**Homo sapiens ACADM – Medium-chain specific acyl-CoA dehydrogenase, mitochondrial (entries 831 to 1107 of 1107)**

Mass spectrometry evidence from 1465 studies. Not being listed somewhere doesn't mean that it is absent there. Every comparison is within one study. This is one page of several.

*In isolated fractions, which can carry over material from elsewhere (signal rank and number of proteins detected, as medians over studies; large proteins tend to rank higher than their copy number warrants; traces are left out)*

kidney tubulointerstitium, extracellular matrix-enriched fraction | no. 210 of 1500 (1 study)
K562 cells, lysosomes | no. 330 of 3700 (1 study)
PC-3 cells, membranes | no. 370 of 4600 (1 study)
HEK293 cells, nucleoplasm | no. 330 of 3700 (2 studies, 240 to 430)
glioblastoma cells, mitochondria-associated membranes | no. 490 of 7500 (1 study)
HEK293F cells, microsomes | no. 340 of 3500 (1 study)
Brodmann area 39 cortex, sarkosyl-insoluble fraction | no. 200 of 1200 (1 study)
U2OS cells, mitochondria | no. 280 of 2100 (1 study)
liver, RIPA-soluble fraction | no. 300 of 2200 (1 study)
retinal pigment epithelium, mitochondria-enriched fraction | no. 400 of 4100 (1 study)
activated naive B cells, organelles | no. 140 of 470 (1 study)
metastatic melanoma tissue, extracellular vesicles | no. 520 of 6000 (1 study)
HepG2 cells, mitochondria | no. 280 of 1700 (1 study)
MCF-12F cells, mitochondria | no. 320 of 2100 (1 study)
iPSC-derived cortical neurons, insoluble fraction | no. 410 of 3200 (1 study)
K562 cells, NP-40-soluble fraction | no. 540 of 5400 (1 study)
induced pluripotent stem cells, mitochondria-enriched membranes | no. 420 of 3300 (1 study)
kidney organoids, cellular fraction | no. 490 of 4100 (1 study)
HEK293T cells, lysosomes | no. 400 of 2700 (1 study)
substantia nigra, synaptosomes | no. 250 of 1100 (1 study)
T128 cells, cell surface | no. 410 of 2800 (1 study)
angular gyrus, sarkosyl-insoluble fraction | no. 720 of 7500 (1 study)
retina, RIPA buffer extract | no. 570 of 4600 (1 study)
fibroblasts, mitochondria-enriched membranes | no. 480 of 3100 (1 study)
umbilical vein endothelial cells, mitochondria | no. 470 of 2900 (1 study)
fibroblasts, organelles | no. 760 of 6700 (1 study)
foreskin fibroblasts, cytoplasm | no. 730 of 5900 (1 study)
K562 cells, mitochondria insoluble fraction | no. 510 of 2700 (1 study)
engineered vascular tissue, ECM-enriched extract (guanidine) | no. 880 of 7800 (1 study)
NCCIT cells, membranes | no. 590 of 3400 (1 study)
P493-6 cells, membranes | no. 530 of 2700 (1 study)
fibroblasts, organelles (Homo sapiens with Murine respirovirus) | no. 840 of 6700 (1 study)
THP-1 cells, culture medium | no. 470 of 2000 (1 study)
umbilical vein endothelial cells, mitochondria (Homo sapiens with Acinetobacter baumannii) | no. 540 of 2600 (1 study)
HCT116 cells, cytoplasm | no. 590 of 3000 (2 studies, 580 to 590)
myeloma plasma cells, cell surface | no. 490 of 2000 (1 study)
T47D cells, mitochondria | no. 500 of 2100 (1 study)
kidney organoids, extracellular matrix | no. 660 of 3500 (1 study)
MIA PaCa-2 cells, soluble fraction | no. 520 of 2000 (1 study)
liver, microsomes | no. 730 of 3800 (1 study)
HCT116 cells, nucleus | no. 810 of 4700 (1 study)
DOK cells, migrasomes | no. 580 of 2300 (1 study)
N/TERT keratinocytes, cell surface | no. 650 of 2800 (1 study)
SU-DHL-5 cells, chromatin | no. 720 of 3400 (1 study)
engineered vascular tissue, soluble extract | no. 1200 of 8100 (1 study)
IMR-90 cells, soluble fraction | no. 1100 of 7100 (1 study)
fibroblasts, nucleus | no. 1100 of 6600 (1 study)
SHEP21N cells, membranes | no. 750 of 3200 (1 study)
MDA-MB-231 cells, membranes | no. 870 of 4300 (1 study)
fibroblasts, nucleus (Homo sapiens with Murine respirovirus) | no. 1100 of 6600 (1 study)
spinal cord, synaptoneurosomes | no. 1100 of 5500 (1 study)
16HBE14o- cells, microvesicles | no. 880 of 3800 (1 study)
SK-BR-3 cells, membranes | no. 720 of 2500 (1 study)
HEK293T cells, FUS droplets | no. 710 of 2400 (1 study)
IMR-90 cells, insoluble fraction | no. 1300 of 7300 (1 study)
Huh7 cells, cytoplasm | no. 1200 of 5700 (1 study)
HEK293F cells, cytoplasm | no. 1300 of 5700 (1 study)
bronchial epithelial cells, mucus | no. 1100 of 4000 (1 study)
HEK293T cells, microsomes | no. 1300 of 5600 (1 study)
BLaER1 cells, chromatin | no. 1200 of 4800 (1 study)
PC-3 cells, extracellular vesicles | no. 1100 of 3600 (1 study)
Jurkat cells, extracellular vesicles | no. 1300 of 4600 (1 study)
LAPC-4 cells, extracellular vesicles | no. 1500 of 5600 (1 study)
cerebral cortex, synaptoneurosomes | no. 1600 of 5400 (1 study)
A549 cells, late endosomes (Homo sapiens with Influenza A virus) | no. 2000 of 7200 (1 study)

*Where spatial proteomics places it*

mitochondrion | U2OS cells, NCI-H1975 cells, Flp-In 293 cells, MRC-5 cells, fibroblasts, HFFF2 cells, liver, HEK293 cells, SGBS adipocytes, THP-1 cells, iPSC-CMs, CFBE41o- cells, A549 cells

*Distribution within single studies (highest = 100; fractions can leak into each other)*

RERF-LC-KJ cells 100, ABC-1 cells 5
HCC70 cells 100, SK-BR-3 cells 49, HCC1187 cells 48, HCC1937 cells 42, down to MCF7 cells 23
hepatocytes 100, Kupffer cells 8, hepatic stellate cells 2, liver sinusoidal endothelial cells 1
Caki-2 cells 100, ACHN cells 96, Caki-1 cells 90, A-498 cells 67, down to ECRF24 cells 44
MDA-MB-415 cells 100, BT-20 cells 56, HCC1937 cells 23, T47D cells 13, down to MCF7 cells 4
MM1 cells 100, HEL92.1.7 cells 99, OCI-AML3 cells 95, PL-21 cells 74, down to NB4 cells 18
SK-MEL-1 cells 100, SK-MEL-3 cells 94, G-361 cells 73, A375 cells 70, down to RPMI-7951 cells 33
MN-60 cells 100, COG-LL-356h cells 63, BE-13 cells 61, TMD5 cells 47, down to A3 cells 19
KYSE-270 cells 100, SU.86.86 cells 89, TT cells 43, COR-L24 cells 28
NUGC cells 100, HFE cells 35, MKN cells 30
induced pluripotent stem cells 100, iPSC-derived endothelial cells 52, HUVEC 24
fractions of trophectoderm stem cells: nanovesicles 100, whole 39
Jurkat cells 100, HEK293T cells 64, SK-N-AS cells 42, CAL-33 cells 35
adipocytes 100, white adipose tissue 50, stromal vascular fraction 36
HEK293T cells 100, U2OS cells 49, HCT116 cells 48, RPE1 cells 47
PLC/PRF/5 cells 100, HuH-6 cells 83, HepG2 cells 76, SNU-387 cells 51, down to SNU-182 cells 24
K562 cells 100, SK-MEL-2 cells 57, Jurkat cells 53, SK-MEL-147 cells 46, down to MCF7 cells 14
HPAC cells 100, AsPC-1 cells 100, PANC-1 cells 84, MIA PaCa-2 cells 51, down to Panc 10.05 cells 17
LNCaP cells 100, Jurkat cells 48, HepG2 cells 36, RKO cells 34, down to A549 cells 7
PLC/PRF/5 cells 100, Huh-6 cells 83, HepG2 cells 76, SNU-387 cells 50, down to SNU-182 cells 24
GIN28 cells 100, GIN8 cells 93, GIN31 cells 40, astrocytes 29
GIN28 cells membranes 100, GIN8 cells membranes 89, astrocytes membranes 39, GIN31 cells membranes 38
PANC-1 cells 100, PANC-1 and stellate cell co-culture 81, pancreatic stellate cells 6
PANC-1 cells 100, PANC-1 and stellate cell co-culture 87, pancreatic stellate cells 23
KURAMOCHI cells 100, OVSAHO cells 78, CaOV3 cells 70, A2780 cells 44, down to SK-OV-3 cells 8
bone marrow reticulocytes 100
fractions of neural stem cells: cytosol 100, whole 90, nucleus 21
MCF10A cells 100, BT-549 cells 41, MDA-MB-231 cells 26
fractions of HEK293T cells: whole 100, REEP5-positive ER membrane vesicles 40, microsomes 30
fractions of HEK293T cells: whole 100, SEC61b-positive ER membrane vesicles 45, microsomes 35
fractions of MDA-MB-231 cells: motile vesicles 100, blebbisomes 43, small extracellular vesicles 8, large extracellular vesicles 6

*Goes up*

osteogenic induction for 14 days vs growth medium (day 0), mock control cells — human ASC/TERT1 adipose-derived mesenchymal stem cells carrying an empty vector — 6.3× (n=3)
osteogenic induction for 14 days vs growth medium (day 0), control shRNA cells — human ASC/TERT1 adipose-derived mesenchymal stem cells carrying a control shRNA vector — 4.7× (n=3)
EBV infection (14 days) vs uninfected — primary B cells isolated from human peripheral blood and cultured — 1.6× (n=3)
EBV infection (28 days) vs uninfected — primary B cells isolated from human peripheral blood and cultured — 1.8× (n=3)
cortical organoids (BrainPhys medium) vs undifferentiated iPSCs — 10-week cortical organoids differentiated from human induced pluripotent stem cells vs human induced pluripotent stem cells (UCLiOO017-A-1 line) — 3.4× (n=3)
30 days of differentiation vs undifferentiated stem cells — human neocortex-derived neuroepithelial stem cell cultures — 1.8× (n=3)
60 days of differentiation vs undifferentiated stem cells — human neocortex-derived neuroepithelial stem cell cultures — 2× (n=3)
90 days of differentiation vs undifferentiated stem cells — human neocortex-derived neuroepithelial stem cell cultures — 1.9× (n=3)
120 days of differentiation vs undifferentiated stem cells — human neocortex-derived neuroepithelial stem cell cultures — 2.3× (n=2)
rosiglitazone vs solvent control — adipocytes differentiated in culture from stromal vascular fraction cells of human subcutaneous adipose tissue — 13× (n=7)
Barrett's esophagus vs normal esophagus — esophageal biopsies from humans — 1.6× (n=5)
HSV-1 infection 48 h vs 0 h — human gingival fibroblasts cultured in vitro — 1.6× (n=3)
HSV-1 infection 72 h vs 0 h — human gingival fibroblasts cultured in vitro — 1.8× (n=3)
gefitinib-resistant HCC827/GR vs parental HCC827 — human HCC827 lung adenocarcinoma cells — 3.7× (n=3)
CSC-enriched spheroids in serum-free 3D culture vs adherent parental cells in serum-containing medium — human HCT116 colorectal cancer cells — 2× (n=3)
day 11 vs day 7 of culture — human hematopoietic stem cells cultured ex vivo — 1.8× (n=4)
day 12 of hepatogenic differentiation vs day 0 undifferentiated — human induced pluripotent stem cells undergoing hepatogenic differentiation — 3.3× (n=4)
day 12 of HC3X differentiation vs day 0 undifferentiated — human induced pluripotent stem cells undergoing hepatogenic differentiation — 5.2× (n=4)
day 20 of HC3X differentiation vs day 0 undifferentiated — human induced pluripotent stem cells undergoing hepatogenic differentiation — 5.6× (n=4)
testosterone, follistatin and myokine cocktail combined vs untreated — human embryonic stem cell-derived skeletal muscle myotubes (GENEA016 line) differentiated in culture — 2.4× (n=3)
follistatin vs untreated — human embryonic stem cell-derived skeletal muscle myotubes (GENEA016 line) differentiated in culture — 2.4× (n=3)
HCMV infection (72 h) vs mock, in wild-type cells — human HFF-1 foreskin fibroblasts — 1.6× (n=4)
HCMV infection (72 h) vs mock, in ZAP knockout cells — human HFF-1 foreskin fibroblasts — 1.8× (n=4)
venetoclax-azacitidine resistant subline vs parental — human HL-60 acute myeloid leukemia cells — 1.9× (n=4)
narciclasine (24 h) vs DMSO — human HMC3 microglial cells — 1.6× (n=3)
Torin2 (24 h) vs DMSO — human HMC3 microglial cells — 1.7× (n=3)
PSTK knockout vs wild type — human HT-1080 cells — 1.5× (n=5)
PSTK knockout vs wild type, both treated with BSO — human HT-1080 cells — 1.5× (n=5)
day 7 vs day 0 of differentiation — human imBMEP-A immortalized bone marrow erythroid progenitor cells — 2× (n=8)
PHLDA1 silencing vs control shRNA — human IMR-32 neuroblastoma cells stably transduced with shRNA lentivirus — 2.2× (n=5)
induced hepatocytes vs iPSCs, both control — induced hepatocytes differentiated from human iPSCs in culture vs human induced pluripotent stem cells — 3.1× (n=5)
Ngn2-induced neurons (18 days) vs hiPSCs — human hiPSC-derived Ngn2-induced neurons vs human hiPSCs — 1.7× (n=2)
differentiation time point 10 vs time point 1 — human iPSC-derived NGN2-induced glutamatergic neurons — 3.6× (n=2)
day 4 vs day 0 of neuronal differentiation — H9 human embryonic stem cells differentiating into induced neurons by NGN2 induction — 1.6× (n=2)
day 6 vs day 0 of neuronal differentiation — H9 human embryonic stem cells differentiating into induced neurons by NGN2 induction — 1.7× (n=2)
day 8 vs day 0 of neuronal differentiation — H9 human embryonic stem cells differentiating into induced neurons by NGN2 induction — 2× (n=2)
day 10 vs day 0 of neuronal differentiation — H9 human embryonic stem cells differentiating into induced neurons by NGN2 induction — 2.2× (n=2)
day 12 vs day 0 of neuronal differentiation — H9 human embryonic stem cells differentiating into induced neurons by NGN2 induction — 2.1× (n=2)
day 7 of neuronal induction vs undifferentiated iPSCs — human iPSC-derived cells carrying doxycycline-inducible NGN2, cultured feeder-free — 3.8× (n=3)
day 14 of neuronal induction vs undifferentiated iPSCs — human iPSC-derived cells carrying doxycycline-inducible NGN2, cultured feeder-free — 4.1× (n=3)
iPSC 201B7 vs parental dermal fibroblasts — human induced pluripotent stem cells 201B7 vs human dermal fibroblasts HDF1388 in culture — 1.5× (n=3)
day 60 vs day 5 of maturation, wild type — human iPSC-derived cardiomyocytes — 5.9× (n=3)
day 60 vs day 5 of maturation, cTnC D65A mutant — human iPSC-derived cardiomyocytes — 3.3× (n=3)
day 3 of neuronal differentiation vs undifferentiated iPSCs — human KOLF2.1J iPSCs differentiated into neurons in culture — 2.8× (n=5)
day 7 of neuronal differentiation vs undifferentiated iPSCs — human KOLF2.1J iPSCs differentiated into neurons in culture — 3.9× (n=5)
day 10 of neuronal differentiation vs undifferentiated iPSCs — human KOLF2.1J iPSCs differentiated into neurons in culture — 3.7× (n=5)
day 14 of neuronal differentiation vs undifferentiated iPSCs — human KOLF2.1J iPSCs differentiated into neurons in culture — 3.4× (n=5); this study has 2 more such comparisons
day 3 vs day 0 of doxycycline-induced NGN3 differentiation — human NGN3-inducible iPSC-derived neurons (NGN3m line) differentiated in culture — 2.5× (n=3)
day 5 vs day 0 of doxycycline-induced NGN3 differentiation — human NGN3-inducible iPSC-derived neurons (NGN3m line) differentiated in culture — 4.8× (n=3)
day 5 vs day 3 of doxycycline-induced NGN3 differentiation — human NGN3-inducible iPSC-derived neurons (NGN3m line) differentiated in culture — 1.9× (n=3)
day 13 of differentiation vs day 0 iPSCs — human Ff-I01 iPSCs differentiated into hepatocyte-like cells in 2D culture — 2.8× (n=3)
day 17 of differentiation vs day 0 iPSCs — human Ff-I01 iPSCs differentiated into hepatocyte-like cells in 2D culture — 7.3× (n=2)
day 21 of differentiation vs day 0 iPSCs — human Ff-I01 iPSCs differentiated into hepatocyte-like cells in 2D culture — 4.2× (n=3)
basal-out suspension culture vs Matrigel culture, both in differentiation medium for 6 days — human jejunal enteroids derived from adult stem cells — 1.8× (n=4)
apical-out suspension culture vs Matrigel culture, both in differentiation medium for 6 days — human jejunal enteroids derived from adult stem cells — 4.8× (n=4)
PMA vs untreated, in SNORD91A-inactivated cells — human K562 cells with SNORD91A gene inactivated — 1.7× (n=4)
differentiation day 1 (24 h) vs proliferating myoblasts (day -1) — immortalized human KM155C25 skeletal muscle satellite cells — 1.3× (n=3)
differentiation day 2 (48 h) vs proliferating myoblasts (day -1) — immortalized human KM155C25 skeletal muscle satellite cells — 1.4× (n=3)
differentiation day 3 (72 h) vs proliferating myoblasts (day -1) — immortalized human KM155C25 skeletal muscle satellite cells — 1.6× (n=3)
differentiation day 4 (96 h) vs proliferating myoblasts (day -1) — immortalized human KM155C25 skeletal muscle satellite cells — 1.6× (n=3)
hepatocellular carcinoma vs intrahepatic cholangiocarcinoma on normal liver — fresh-frozen tumour tissue from patients with liver or bile duct cancers — 2.7× (n=6)
cisplatin-resistant vs cisplatin-sensitive — human MDA-MB-231 triple-negative breast cancer cells — 1.6× (n=3)
palbociclib (7 days) vs DMSO, in serum-containing medium — human MDA-MB-231 breast cancer cells — 1.4× (n=2)
palbociclib (7 days) vs DMSO, serum-free medium for the last 24 h — human MDA-MB-231 breast cancer cells — 1.3× (n=3)
CAF-induced MDSC vs immature dendritic cells — monocyte-derived myeloid cells from healthy human blood donors — 1.6× (n=3)
day 10 vs day 1 of differentiation, with IGF1 — primary human myotubes differentiated in culture from skeletal muscle myoblasts in serum-free medium — 1.7× (n=4)
neural progenitor cells vs pluripotent stem cells — neural progenitor cells differentiated from human induced pluripotent stem cells vs human induced pluripotent stem cells — 2× (n=6)
day 21 neural stem cells vs day 0 iPSCs — 3D neural stem cell spheroids derived from human SBAD2 iPSCs by neural induction vs human SBAD2 induced pluripotent stem cells — 2.2× (n=5)
doxycycline-induced CDS2 knockout vs DMSO vehicle — human OMM2.5 uveal melanoma cells expressing Cas9 with a doxycycline-inducible CDS2 sgRNA — 1.4× (n=3)
RMC-7977 (168 h) vs DMSO — human PANC-1 pancreatic cancer cells — 2.1× (n=3)
5 uM brequinar (24 h) vs DMSO — human PaTu-8988T pancreatic cancer cells — 1.4× (n=3)
rosiglitazone vs DMSO (8 days) — in vitro differentiated human SGBS adipocytes — 2.1× (n=3)
10 µM TBBPS vs DMSO (8 days) — in vitro differentiated human SGBS adipocytes — 1.7× (n=4)
10 µM TCBPS vs DMSO (8 days) — in vitro differentiated human SGBS adipocytes — 1.6× (n=4)
differentiation for 10 days vs undifferentiated, wild type — human SH-SY5Y neuroblastoma cells — 1.9× (n=3)
long-term endurance training vs untrained, in men — vastus lateralis skeletal muscle of adult men — 1.4× (n=9)
8 days vs 0 min of differentiation — human pluripotent stem cells differentiating into cerebral organoids — 1.4× (n=4)
FB23-2 (8 µM, 24 h) vs DMSO — patient-derived SU-DIPGXIII diffuse midline glioma cells — 1.6× (n=3)
oxaliplatin vs untreated, both with OGT knockdown — human SW620 colorectal cancer cells — 1.9× (n=3)
SW620 vs SW480 cells — human SW620 colorectal adenocarcinoma cells vs human SW480 colorectal adenocarcinoma cells — 1.4× (n=3)
MVA infection (12 h) vs mock-infected (12 h) — PMA-differentiated human THP-1 macrophages — 1.4× (n=2)
MVA infection with cytosine arabinoside (12 h) vs mock-infected (12 h) — PMA-differentiated human THP-1 macrophages — 1.4× (n=2)
PMA-differentiated M0 macrophages vs undifferentiated THP-1 monocytes — PMA-differentiated human THP-1 macrophages vs human THP-1 cells — 3× (n=3)
2% DMSO vs N2B27 medium without DMSO — human naive pluripotent stem cells differentiated in 2D culture toward trophectoderm — 1.8×
stage T2-T3 grade 3 vs stage Ta grade 1 tumours — urothelial bladder cancer tissue from patients — 1.9× (n=6)

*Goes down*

riboflavin-deficient vs 1 µM riboflavin medium, 96 h — human A375 melanoma cells — 2.2× (n=5)
riboflavin-deficient vs 1 µM riboflavin medium, 144 h — human A375 melanoma cells — 3.2× (n=5)
Crohn's disease affected area vs control — ascending colon biopsies from pediatric patients — 1.7× (n=32)
BT-549 triple-negative breast cancer cells vs non-tumorigenic MCF-10A cells — human BT-549 breast cancer cells vs human MCF-10A breast epithelial cells — 2.4× (n=9)
hESC-macrophage engraftment vs no macrophages, day 3 — engineered cardiac microtissues from human embryonic stem cell-derived cardiomyocytes and fibroblasts — 1.6× (n=7)
doxycycline-induced EWSR1-ERG knockdown vs untreated — human CHLA-25 Ewing sarcoma cells with doxycycline-inducible EWSR1-ERG shRNA — 1.9× (n=3)
primary colorectal cancer tumour vs normal colon tissue — formalin-fixed paraffin-embedded tissue from colorectal cancer patients — 1.7× (n=16)
colorectal cancer tumor vs adjacent normal tissue — colon tissue from colorectal cancer patients — 1.7× (n=45)
colorectal cancer vs adenoma — colorectal carcinoma tissue vs colorectal adenoma tissue — 1.7× (n=30)
Q-VD-OPh vs DMSO vehicle — normal human epidermal keratinocytes cultured from neonatal foreskin — 1.7× (n=3)
doxycycline-induced EWSR1-ERG knockdown vs untreated — human EW-3 Ewing sarcoma cells with doxycycline-inducible EWSR1-ERG shRNA — 2.4× (n=3)
MLN4924 vs DMSO in complete medium — human HEK293T cells — 1.6× (n=4)
MLN4924 vs DMSO in cysteine-free medium — human HEK293T cells — 1.8× (n=4)
HNF4A DNA-binding domain deletion vs wild type, at day 16 — immature hepatocytes (day 16 of differentiation) derived from human embryonic stem cells — 2× (n=4)
elesclomol with CuCl2 vs vehicle (DMSO) — human HT-1080 fibrosarcoma cells — 1.5× (n=3)
hydrogen peroxide (2 h, lysed 24 h later) vs untreated — proliferative early-passage human IMR90 lung fibroblasts — 1.6× (n=3)
iPSC-derived endothelial cells (day 21) vs undifferentiated iPSCs — human iPSC-derived endothelial cells vs human induced pluripotent stem cells — 1.9× (n=3)
passage 0 vs day 17 of differentiation — human induced pluripotent stem cells differentiated into keratinocytes in culture — 1.9× (n=5)
chronic BRAF-inhibitor resistant vs parental, both DMSO-treated — human K029A melanoma cells — 1.6× (n=3)
MYLIP knockdown vs non-targeting control — lysosomes isolated by Lyso-IP from human K562 CRISPRi cells (total lysosomal extract) — 1.3× (n=3)
chromophobe renal cell carcinoma tumour vs adjacent healthy kidney tissue — adjacent non-tumour kidney tissue from patients with chromophobe renal cell carcinoma — 13× (n=10)
polyomavirus BK nephropathy vs stable graft function control — formalin-fixed paraffin-embedded kidney transplant biopsies from patients — 2.6× (n=5, technical repeats)
diabetic kidney disease vs non-diseased kidney — formalin-fixed paraffin-embedded kidney explant tissue from humans — 2.1× (n=5)
day 34 vs day 22 of differentiation — kidney organoids differentiated from human induced pluripotent stem cells — 1.8× (n=3)
hepatocellular carcinoma tumor vs adjacent non-tumor tissue — liver tissue from patients with hepatocellular carcinoma — 3.5× (n=124)
hepatocellular carcinoma tumor vs matched adjacent non-tumor tissue — liver tissue of hepatocellular carcinoma patients — 2.4× (n=8)
lymphocyte-rich hepatocellular carcinoma vs adjacent normal tissue — formalin-fixed paraffin-embedded liver tissue from patients with hepatocellular carcinoma — 2.3× (n=13)
severe alcohol-related hepatitis vs healthy liver — RIPA-soluble protein fraction of human liver tissue — 1.7× (n=11)
severe alcohol-related hepatitis vs healthy liver — RIPA-insoluble protein fraction of human liver tissue — 1.8× (n=11)
bicalutamide-resistant vs parental — human LNCaP prostate cancer cells grown as 3D organoids in matrix — 1.5× (n=4)
squamous cell carcinoma vs adenocarcinoma — primary non-small cell lung tumours from patients — 2.2× (n=24)
classical Hodgkin lymphoma cells vs germinal centre B cells — laser-microdissected cells from FFPE lymph node tissue of a patient with composite lymphoma — 2× (n=4, technical repeats)
Melbourne Medium vs conventional DMEM, both in 2D culture — human MDA-MB-231 breast cancer cells — 2.4× (n=4)
TR-57 (150 nM, 48 h) vs DMSO vehicle — human MDA-MB-231 triple-negative breast cancer cells — 4.2× (n=11)
MDA-MB-231 triple-negative breast cancer cells vs non-tumorigenic MCF-10A cells — human MDA-MB-231 breast cancer cells vs human MCF-10A breast epithelial cells — 3.8× (n=9)
100 nM crenolanib vs DMSO control — extracellular vesicles secreted by human MOLM-14 acute myeloid leukemia cells — 1.5× (n=3)
10 nM crenolanib plus 50 nM HPI-1 vs DMSO control — extracellular vesicles secreted by human MOLM-14 acute myeloid leukemia cells — 1.4× (n=3)
pancreatoblastoma vs normal — formalin-fixed paraffin-embedded pancreas tissue from people — 3.1× (n=9)
pancreatic ductal adenocarcinoma vs normal — formalin-fixed paraffin-embedded pancreas tissue from people — 4.6× (n=9)
PC3 prostate cancer cells vs benign RWPE-1 cells, both in MEM — human PC3 prostate cancer cells vs human RWPE-1 benign prostate epithelial cells — 1.6× (n=3)
signet ring carcinoma cells vs non-cancerous epithelial cells — laser-microdissected cells from formalin-fixed prostate tissue of a patient with signet ring cell carcinoma — 2.5× (n=3)
periprosthetic joint infection vs non-infectious arthroplasty failure — sonicate fluid from arthroplasty components removed at revision surgery from people — 2.6× (n=24)
primary ciliary dyskinesia vs cystic fibrosis before therapy — sputum of adults and adolescents — 1.5× (n=29)
TNF plus cycloheximide (24 h) vs before treatment — culture supernatant of human THP-1 cells — 5.3× (n=4)
U266 EVs vs MM.1s EVs — extracellular vesicles from human U266 multiple myeloma cells vs extracellular vesicles from human MM.1s multiple myeloma cells — quantified only in MM.1s EVs (n=3)
severe obesity vs non-obese controls — visceral abdominal adipose tissue of adults — 1.8× (n=16)

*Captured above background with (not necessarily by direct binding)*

NCAP-GFP-His pull-down vs GFP-His alone, both after 100 µM arsenite for 1 h — anti-His pull-downs from human A549 lung carcinoma cells transfected with GFP-His-tagged constructs — quantified only in NCAP, arsenite (n=3)
NCAP-GFP-His pull-down vs GFP-His alone, both untreated — anti-His pull-downs from human A549 lung carcinoma cells transfected with GFP-His-tagged constructs — 2.4× (n=3)
FAME immunoprecipitation vs negative control immunoprecipitation — immunoprecipitates from human HEK293 cells expressing mouse FAME — 2.1× (n=6)
HA-CCDC127 pull-down vs mock, both in FAM136A knockout cells — anti-HA immunoprecipitates from human HEK293 Flp-In T-REx FAM136A knockout cells grown on glucose — quantified only in HA-CCDC127 (n=4)
MIA40-Strep pull-down vs mock control pull-down — Strep pull-downs from human HEK Flp-In T-REx cells expressing MIA40-Strep vs Strep pull-downs from human HEK Flp-In T-REx cells expressing no bait (mock) — 2.3× (n=8)
anti-SSBP1 antibody vs control IgG — antibody-guided proximity-labeling pull-downs from human HEK293T cells — 9.2× (n=3)
Ap3A photoaffinity probe vs control compound con-1 — streptavidin pull-downs from human HEK293T cell lysate — quantified only in Ap3A probe (n=3)
ubiquitin pull-down vs empty beads — Strep-Tactin pull-downs from human HEK293T cell lysate — 4.9× (n=3)
Strep-tagged ubiquitin pull-down vs empty beads — Strep-Tactin pull-downs from human HEK293T whole cell extract — 3× (n=3)
GPER1-APEX2 proximity labelling vs APEX2-NES control — streptavidin pull-downs of biotinylated proteins from human HEK293T cells transiently expressing APEX2 fusion proteins — 5.8× (n=3)
GPER1-APEX2 with estradiol vs APEX2-NES control — streptavidin pull-downs of biotinylated proteins from human HEK293T cells transiently expressing APEX2 fusion proteins — 5.4× (n=3)
AIFM1-HA pull-down vs mock — anti-HA pull-downs from human HEK293T AIFM1 knockout cells — 2.7× (n=4)
FLAG-GAPDH pull-down vs FLAG-GFP alone, both with wild-type HA-ISG15 — anti-FLAG pull-downs from human HEK293T cells co-expressing the ISG15 conjugation enzymes E1, E2 and E3 — 3.3× (n=3)
NUDT5 Y74F-3xFlag pull-down vs untagged control pull-down — anti-FLAG pull-downs from human HEK293T cells — 3.4× (n=3, technical repeats)
TLR7 probe vs IgG control — streptavidin pull-downs of cell-surface proximity-labelled human MEL562 melanoma cells — 15× (n=3)
endocytosed biotinylated capture vs control capture, hypoxia — streptavidin pull-downs from patient-derived glioblastoma culture U3017MG — quantified only in Endocytosed hypoxia (n=3)
3D spheres enriched for cancer stem cells vs adherent 2D culture — primary high-grade serous ovarian cancer cells derived from patient ascites and cultured ex vivo — 2× (n=10)

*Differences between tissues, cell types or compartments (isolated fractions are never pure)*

late vs early endosomes, infected without amphotericin B — Homo sapiens A549 cells — 2.1× higher (n=3)
primary adipocytes vs stromal vascular fraction — Homo sapiens — 2.4× higher (n=7)
immune-enriched vs tumor-enriched cellular neighborhood — archival FFPE triple-negative breast cancer tissue, laser-microdissected cellular neighborhoods — 1.5× lower (n=4)
membrane/organelle fraction vs cytosol, resting cells — Homo sapiens CD4+ T cells — 4.4× higher (n=3)
CD8+ T cells vs B cells — Homo sapiens — 2.3× lower (n=4)
nucleus vs cytoplasm in mock-infected cells — Homo sapiens cultured cells — 4.3× lower (n=4)
cultured fibroblasts vs cultured keratinocytes — Homo sapiens — 2× lower (n=5)
FOXJ1-positive vs FOXJ1-negative epithelium — laser-microdissected epithelial cells from human fallopian tube lesions and high-grade serous carcinoma — 1.5× higher (n=25)
foreskin fibroblasts vs H9 embryonic stem cells — Homo sapiens — 1.3× lower (n=3)
nuclear vs cytoplasmic fraction, mock-infected — Homo sapiens foreskin fibroblasts — 4.5× lower (n=3)
microsomes vs cell lysate — human HEK293T cells expressing cleavable epitope-tagged REEP5 — 3.2× lower (n=3)
microsomes vs cell lysate — human HEK293T cells expressing cleavable epitope-tagged SEC61b — 2.9× lower (n=3)
hepatic stellate cells vs hepatocytes — Homo sapiens — 51× lower (n=3)
HepG2 cells vs PH5CH hepatocytes — Homo sapiens — 3.1× higher (n=3)
Huh-7 Lunet hepatoma cells vs HEK293 cells — Homo sapiens — 3× lower (n=4)
HUVECs vs iPSCs — Homo sapiens — 4.3× lower (n=3)
neurites vs somata, wild-type ZNF804A — Homo sapiens iPSC-derived cortical neurons — 1.8× lower (n=5)
30,000 g pellet vs 10,000 g pellet — extracellular vesicles from conditioned medium of human Jurkat cells — 3.7× lower (n=3)
100,000 g pellet vs 10,000 g pellet — extracellular vesicles from conditioned medium of human Jurkat cells — 61× lower (n=3)
KURAMOCHI vs NIHOVCAR3 cells — Homo sapiens — 4.1× higher (n=6)
liver sinusoidal endothelial cells vs hepatocytes — Homo sapiens — 64× lower (n=3)
MCF-7 vs HEK293 cells — Homo sapiens — 1.6× lower (n=3)
MoVes vs small EVs — extracellular vesicles from human MDA-MB-231 breast cancer cells — 14× higher (n=3)
monocytes vs CD8+ T cells — Homo sapiens — 1.6× higher (n=4)
nucleus vs whole cell input — human neural stem cells — 4.1× lower (n=4)
nucleus vs cytosol — human neural stem cells — 4.7× lower (n=4)
RKO cells vs iPSCs — Homo sapiens — 1.5× higher (n=3)
SCC-25 cells vs HSC-6 cells — Homo sapiens — 1.6× lower (n=3)
extruded nanovesicles vs whole cell lysate — Homo sapiens trophectoderm stem cells — 2.1× higher (n=5)
type 2 vs type 1 fibres, before training — Homo sapiens — 1.5× lower (n=4)
visceral vs subcutaneous adipose tissue — Homo sapiens — 1.6× higher (n=32)

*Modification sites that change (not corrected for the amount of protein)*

K418 acetylation (P11310): HDAC3 knockout with catalytically inactive HDAC3 vs wild type — human HAP1 cells — 1.5× lower (n=3)